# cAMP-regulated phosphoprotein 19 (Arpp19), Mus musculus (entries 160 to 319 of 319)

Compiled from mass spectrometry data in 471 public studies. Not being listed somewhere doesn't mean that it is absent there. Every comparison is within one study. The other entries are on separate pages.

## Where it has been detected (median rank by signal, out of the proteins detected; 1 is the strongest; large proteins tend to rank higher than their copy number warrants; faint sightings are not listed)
  proximal colon — no. 2300 of 5900 (1 study)
  spinal cord — no. 1700 of 3400 (4 studies, 940 to 2400)
  hippocampus — no. 2100 of 4900 (23 studies, middle half 1700 to 2600)
  visceral adipose tissue — no. 2400 of 6400 (2 studies, 2300 to 2500)
  left atrium — no. 2200 of 5300 (2 studies, 1700 to 2700)
  kidney glomerulus — no. 2800 of 8800 (1 study)
  hippocampal neurons — no. 2700 of 8000 (1 study)
  embryo head — no. 2600 of 7400 (1 study)
  reprogrammed hepatocytes — no. 1900 of 3800 (1 study)
  peritoneal mast cells — no. 2100 of 4700 (1 study)
  glomerulus — no. 2400 of 6100 (3 studies, 2100 to 2700)
  right atrium — no. 2300 of 5500 (2 studies, 1600 to 3000)
  spinal cord neural stem cells — no. 2300 of 5400 (1 study)
  colon epithelial cells — no. 2400 of 5800 (2 studies, 1100 to 3700)
  RAW264.7 cells (Mus musculus with Streptococcus suis) — no. 1700 of 2800 (1 study)
  cortico-hippocampal neurons — no. 2000 of 3800 (1 study)
  B16-F10 cells — no. 2800 of 7400 (1 study)
  somites — no. 2800 of 7500 (1 study)
  liver — no. 2400 of 5600 (46 studies, middle half 1900 to 2800)
  heart left ventricle — no. 1900 of 3500 (2 studies, 1400 to 2500)
  anterior presomitic mesoderm — no. 2800 of 7500 (1 study)
  bone marrow neutrophils — no. 2000 of 3700 (2 studies, 1500 to 2500)
  LLC cells — no. 2400 of 5500 (1 study)
  Pfa1 embryonic fibroblasts — no. 1700 of 2800 (1 study)
  spinal cord stem cell cultures — no. 2300 of 4900 (1 study)
  naive CD4+ T cells — no. 1800 of 3100 (1 study)
  bone marrow — no. 3000 of 7600 (2 studies, 2800 to 3100)
  mIMCD-3 cells — no. 2400 of 5100 (2 studies, 2300 to 2600)
  bone marrow monocytes — no. 2200 of 4100 (1 study)
  fibroblasts — no. 2400 of 4800 (1 study)
  ileum — no. 2700 of 6100 (1 study)
  IMG microglial cells — no. 3100 of 8100 (1 study)
  tendon — no. 2100 of 3600 (1 study)
  lung neutrophils — no. 2200 of 3800 (1 study)
  brain endothelial cells — no. 2600 of 5500 (3 studies, 2000 to 4000)
  AML12 cells — no. 2300 of 4100 (3 studies, 1200 to 2300)
  kidney medullary cells — no. 2300 of 4200 (1 study)
  olfactory bulb — no. 2200 of 3600 (1 study)
  KPK cells — no. 2200 of 3700 (1 study)
  blood basophils — no. 2200 of 3700 (1 study)
  neocortex — no. 2700 of 5100 (1 study)
  astrocytes — no. 3100 of 6800 (2 studies, 2100 to 4000)
  iKras PDAC cells — no. 2700 of 5100 (1 study)
  calvaria — no. 2600 of 4600 (1 study)
  hepatocytes — no. 3400 of 7600 (3 studies, 430 to 4800)
  diaphragm — no. 3100 of 6100 (1 study)
  sublingual gland — no. 2500 of 3900 (1 study)
  lung fibroblasts — no. 3600 of 7100 (1 study)
  preCFU-E bone marrow progenitors — no. 2900 of 4400 (1 study)
  tenocytes — no. 3400 of 6200 (1 study)
  splenic red pulp macrophages — no. 3600 of 6400 (1 study)
  CGR8 cells — no. 3600 of 6000 (1 study)
  lung tumor — no. 3300 of 5000 (2 studies, 2800 to 3800)
  preosteoclasts — no. 3900 of 5600 (1 study)
  ML-1 cells — no. 4500 of 7100 (1 study)
  MIN6 cells — no. 4900 of 8300 (1 study)
  forebrain — no. 4700 of 7600 (1 study)
  mammary xenograft tumor (Homo sapiens with Mus musculus) — no. 5200 of 8100 (1 study)
  thalamus — no. 6000 of 8800 (1 study)

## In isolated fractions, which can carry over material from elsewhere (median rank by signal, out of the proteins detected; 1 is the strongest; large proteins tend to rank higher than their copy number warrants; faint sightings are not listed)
  bone marrow-derived macrophages, phagosomes — no. 390 of 2100 (1 study)
  mesothelial cells, cytosol — no. 710 of 4200 (1 study)
  cancer-associated fibroblasts, culture medium — no. 910 of 3400 (1 study)
  small intestinal epithelial cells, cytosol — no. 1100 of 4900 (1 study)
  frontal cortex, synaptosomes — no. 880 of 3000 (1 study)
  stem cells, chromatin — no. 1100 of 4300 (1 study)
  bone marrow, cytoplasm — no. 1500 of 7300 (1 study)
  gonadal white adipocytes, culture medium — no. 1600 of 6900 (1 study)
  cerebral cortex, synaptoneurosomes — no. 2500 of 8600 (1 study)

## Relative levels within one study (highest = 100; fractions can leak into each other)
  left ventricle 100, right ventricle 71, left atrium 56, right atrium 48
  thymus 100, lung 58, spleen 45
  skeletal muscle 100, muscle-tendon junction 81, tendon 6
  BV-2 cells 100, cultured microglia 91, microglia 40
  cerebral cortex 100, hippocampus 62, cerebellum 45
  brain 100, kidney 60, liver 49
  skeletal muscle 100, liver 84, brain 69, heart 59, down to spleen 12
  fractions of neural stem cells: cytosol 100, whole 37, nucleus 13

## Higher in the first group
  LPS + IL-4 stimulation vs naive [primary B cells from mouse lymph nodes, activated in culture]: 1.9x (n=3)
  activated vs naive [primary B cells from mouse lymph nodes]: 5x (n=3)
  LPS and IL-4 (24 h) vs naive [CD19+ B cells sorted from lymph nodes of adult C57BL/6 mice]: 2.2x (n=3)
  anti-CD40 (40 h) vs naive [B cells purified from lymph nodes of adult C57BL/6 mice]: 1.7x (n=3)
  anti-CD40 + IL-4 (40 h) vs naive [B cells purified from lymph nodes of adult C57BL/6 mice]: 2.9x (n=3)
  anti-IgM (40 h) vs naive [B cells purified from lymph nodes of adult C57BL/6 mice]: 2.5x (n=3)
  anti-IgM + anti-CD40 (40 h) vs naive [B cells purified from lymph nodes of adult C57BL/6 mice]: 3x (n=3); this study has 2 more such comparisons
  4 weeks high-fat diet then 4 weeks chow vs 8 weeks regular chow [epididymal visceral white adipose tissue of mice]: 1.6x (n=5)
  medium from Atg7 knockout adipocytes vs medium from wild type adipocytes, both on high-fat diet [medium conditioned for 24 h by gonadal white adipose tissue adipocytes from high-fat-diet-fed mice]: 1.7x (n=4)
  Lrrc58 siRNA B vs scramble siRNA [primary hepatocytes isolated from mouse liver, cultured]: 1.4x (n=5)
  LPS (6 h) vs untreated [immortalized mouse macrophages (wild type)]: 2.6x (n=3)
  CCl4 vs olive oil control [liver of male C57BL/6 mice]: 1.3x (n=3)
  hepatocyte Tsc1 knockout with RagA GTP vs wild type [livers of adult female mice after 24 h fasting]: 1.5x (n=4)
  liver-specific Lonp1 knockout vs wild type [liver of mice]: 1.8x (n=3)
  hepatocyte-specific Atg7 knockout vs control [cytoplasmic fraction of livers from 3-month-old C57BL/6 mice]: 8.8x
  hepatocyte Atg7 knockout with p62 T352A vs control [cytoplasmic fraction of livers from 3-month-old C57BL/6 mice]: 4.1x
  day 3 vs day 1 after plating, Erk1 R84S [NIH3T3 mouse fibroblast stable clones expressing human Erk1]: 1.6x (n=3)
  zileuton vs vehicle gel, both with imiquimod [back skin of adult mice]: 1.8x (n=6)
  cligosiban vs vehicle gel, both with imiquimod [back skin of adult mice]: 1.7x (n=6)

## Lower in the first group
  Myc knockout vs control [splenic follicular B cells from mice, sorted and activated in culture with anti-IgM and IL-4 for 24 h]: 1.6x (n=3)
  MYCi361 vs untreated, both activated [primary B cells from mouse lymph nodes]: 1.5x (n=3)
  TLR9 ligand added vs none, in wild-type B cells stimulated with anti-IgM and anti-CD40 [splenic CD23+ B cells from mice, purified and stimulated in vitro]: 1.4x (n=4)
  TLR9 ligand added vs none, in Rock1 knockout B cells stimulated with anti-IgM and anti-CD40 [splenic CD23+ B cells from mice, purified and stimulated in vitro]: 1.4x (n=4)
  midostaurin (100 nM, 24 h) vs untreated [subcellular fractions of mouse Ba/F3 cells expressing FLT3-ITD in the juxtamembrane domain]: 1.8x (n=3)
  methyl beta-cyclodextrin (6 h) vs vehicle [membrane fraction of bone marrow cells from INR leukemic mice cultured ex vivo]: 1.9x (n=3)
  FOXK1 overexpression vs empty vector, both activated with CD3/CD28 for 48 h [primary CD4+ T cells from mice transduced with a Foxk1 vector vs primary CD4+ T cells from mice transduced with an empty vector]: 1.7x (n=4)
  CD3/CD28 activation for 24 h vs non-stimulated, empty vector [primary CD4+ T cells from mice transduced with an empty vector]: 1.6x (n=4)
  CD3/CD28 activation for 48 h vs non-stimulated, empty vector [primary CD4+ T cells from mice transduced with an empty vector]: 1.8x (n=4)
  CYLD-deficient vs wild-type, day 3 of reprogramming [mouse embryonic fibroblasts and early iPSC colonies during reprogramming with Yamanaka factors]: 1.6x (n=3)
  Pam3CSK4 (100 ng/mL, 6 h) vs untreated [immortalized bone-marrow-derived macrophages from mice]: 1.5x (n=3)
  differentiated enterocyte-like state (Wnt inhibition with IWP-2) vs crypt-like state (Wnt stimulation with CHIR99021) [mini-gut organoids grown from mouse Lgr5+ intestinal stem cells in Matrigel]: 1.5x (n=3)
  differentiated (Wnt inhibition, IWP-2) vs crypt-like (Wnt stimulation, CHIR99021) [mini-gut organoids grown in Matrigel from mouse Lgr5+ intestinal stem cells]: 1.5x (n=3)
  ischemia-reperfusion injury vs sham, both on methionine-deprived diet [kidney of male mice]: 2.6x (n=3)
  Slc6a6 (TauT) knockout vs wild type [Lin-negative leukemia stem cells sorted from spleens of leukemic mice]: 2.2x (n=5)
  NPLC0393 vs no NPLC0393, both with CCl4 [liver of male C57BL/6 mice]: 1.4x (n=3)
  Bothrops jararaca venom (3 h) vs saline [lung of mice]: 1.7x (n=6)
  osmotic stress (sucrose 450 mosm/L, 24 h) vs control medium, both mock transfected [mouse embryonic fibroblast (MEF) cells]: 2.4x (n=5)
  osmotic stress (sucrose 450 mosm/L, 24 h) vs control medium, both Bpgm knockdown [mouse embryonic fibroblast (MEF) cells]: 2.1x (n=5)
  4F mini-oocytes (day 21) vs in vivo fully grown oocytes [oocyte-like cells (mini-oocytes) induced in culture from mouse embryonic stem cells vs fully grown oocytes collected from ovaries of mice]: 2.1x (n=3)
  8F mini-oocytes (day 21) vs in vivo fully grown oocytes [oocyte-like cells (mini-oocytes) induced in culture from mouse embryonic stem cells vs fully grown oocytes collected from ovaries of mice]: 2.3x (n=3)
  cycloheximide vs control [mouse NIH/3T3 fibroblasts]: 1.5x (n=4)
  zygotene vs leptotene spermatocytes [sorted male germ cells from mouse testis]: 1.8x (n=3)
  R6/2 vs non-carrier, both with astrocyte-targeted ZFP [striatum of mice]: quantified only in Astrocyte ZFP wild-type striatum (n=3)

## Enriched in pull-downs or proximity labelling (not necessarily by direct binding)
  HA-IKZF1 wild-type pull-down vs control cells pull-down [anti-HA pull-downs from mouse B3 pre-B cells]: quantified only in IKZF1 wild type (n=3)

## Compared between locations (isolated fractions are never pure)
  brain capillary fraction vs whole brain lysate [Mus musculus]: 1.6x lower (n=4)
  isolated brain endothelial cells vs full brain tissue [Mus musculus]: 2.5x lower (n=4)
  hippocampus vs cerebral cortex [Mus musculus]: 1.7x lower (n=16)
  kidney vs brain [Mus musculus]: 1.7x lower (n=2)
  kidney vs liver, ZT4 [Mus musculus nuclear extract]: 1.7x higher (n=3)
  kidney vs liver, ZT7 [Mus musculus nuclear extract]: 2.3x higher (n=3)
  left atrium vs left ventricle [heart tissue of mice]: 1.7x lower (n=3)
  Lgr5-high cells vs Lgr5-low cells [Mus musculus]: 2.3x higher (n=12)
  liver vs brain [Mus musculus]: 2.1x lower (n=2)
  lung vs kidney [Mus musculus]: quantified only in lung (n=3)
  lung vs liver, ZT7 [Mus musculus nuclear extract]: 2.5x higher (n=3)
  nucleus vs whole cell input [mouse neural stem cells]: 2.7x lower (n=4)
  nucleus vs cytosol [mouse neural stem cells]: 7.2x lower (n=4)
  tendon vs central muscle [soleus muscle of mice, dissected into parts]: 13x lower (n=4)
  tendon vs muscle-tendon junction [soleus muscle of mice, dissected into parts]: 11x lower (n=4)
  thymus vs spleen [Mus musculus]: 1.9x higher (n=3)

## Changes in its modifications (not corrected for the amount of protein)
  S10 phosphorylation (P56212): Ybx1 shRNA knockdown vs non-targeting shRNA [mouse Ba/F3 pro-B cells expressing JAK2 V617F]: quantified only in shNT control (n=4)
  S104 phosphorylation (P56212): insulin (100 nM, 10 min) vs no insulin, in control cells [mouse 3T3-L1 adipocytes differentiated in culture]: 4.6x lower (n=6)
  S104 phosphorylation (P56212): insulin (100 nM, 10 min) vs no insulin, in dexamethasone-treated cells [mouse 3T3-L1 adipocytes differentiated in culture]: 3.9x lower (n=4)
  S104 phosphorylation (P56212): insulin (100 nM, 10 min) vs no insulin, in MPQ-treated cells [mouse 3T3-L1 adipocytes differentiated in culture]: 3.9x lower (n=4)
  S104 phosphorylation (P56212): dexamethasone vs untreated, both insulin-stimulated [mouse 3T3-L1 adipocytes differentiated in culture]: 5.7x higher (n=4); this study has 3 more such comparisons
  S104 phosphorylation (P56212): JAK2 V617F vs wild-type JAK2, both untreated [mouse Ba/F3 pro-B cells expressing JAK2]: 6.3x higher (n=4)
  S104 phosphorylation (P56212): EPO vs untreated, wild-type JAK2 [mouse Ba/F3 pro-B cells expressing JAK2]: 5.7x higher (n=4)
  S104 phosphorylation (P56212): Ybx1 shRNA knockdown vs non-targeting shRNA [mouse Ba/F3 pro-B cells expressing JAK2 V617F]: 2.1x higher (n=4)
  S104 phosphorylation (P56212): 72 h of epiblast-like cell induction vs untreated [mouse embryonic stem cells (E14TG2a) differentiated towards epiblast-like cells]: 7x lower (n=4)
  S104 phosphorylation (P56212): 450 mOsm/l medium vs 350 mOsm/l control, both at 37 °C [quiescent primary lung fibroblasts from mice, grown to confluence in culture]: 1.5x higher (n=2)
  S104 phosphorylation (P56212): compound 258 (2 h) vs vehicle (2 h) [muscle bundles of mice]: 7.2x higher (n=5)
  S104 phosphorylation (P56212): norepinephrine (30 min) vs untreated [isolated pancreatic islets of mice]: 1.5x lower (n=3)
  S108 phosphorylation (P56212): norepinephrine (30 min) vs untreated [isolated pancreatic islets of mice]: 1.5x lower (n=3)
  S23 phosphorylation (P56212): etoposide (0.5 µM, 4 h) vs untreated [mouse embryonic stem cells grown in SILAC medium]: 1.6x lower (n=2)
  S23 phosphorylation (P56212): day 3 vs day 1 after plating, wild-type Erk1 [mouse NIH3T3 cell clones stably expressing human Erk1]: 2.6x lower (n=3)
  S62 phosphorylation (P56212): BCNU and auranofin (2 h) vs untreated, both without insulin [3T3-L1 adipocytes differentiated in culture from fibroblasts]: 1.5x lower (n=4)
  S62 phosphorylation (P56212): BCNU and auranofin (2 h) vs untreated, both stimulated with insulin [3T3-L1 adipocytes differentiated in culture from fibroblasts]: 1.7x lower (n=4)
  S62 phosphorylation (P56212): chronic insulin vs untreated, both insulin-stimulated [mouse 3T3-L1 adipocytes differentiated in culture]: 2.1x higher (n=4)
  S62 phosphorylation (P56212): HBSS starvation (1 h) vs fed DMEM, in ULK1-re-expressing cells [ULK1/ULK2 double knockout mouse embryonic fibroblasts]: 2.3x higher (n=5)
  T22 phosphorylation (P56212): day 3 vs day 1 after plating, wild-type Erk1 [mouse NIH3T3 cell clones stably expressing human Erk1]: 3.5x lower (n=3)
  Y36 phosphorylation (P56212): Fgfr2 lacking exon 18 vs full-length Fgfr2 [mouse NMuMG mammary epithelial cells stably expressing the indicated construct]: 1.7x lower (n=4)
  Y59 phosphorylation (P56212): full-length Fgfr2 overexpression vs GFP [mouse NMuMG mammary epithelial cells stably expressing the indicated construct]: quantified only in Fgfr2-FL (n=4)
  Y59 phosphotyrosine (P56212): Fgfr2 lacking exon 18 vs full-length Fgfr2 [mouse NMuMG mammary epithelial cells stably expressing the indicated construct]: 4.7x lower (n=3)
  Y65 phosphotyrosine (P56212): Fgfr2 lacking exon 18 vs full-length Fgfr2 [mouse NMuMG mammary epithelial cells stably expressing the indicated construct]: 1.6x higher (n=3)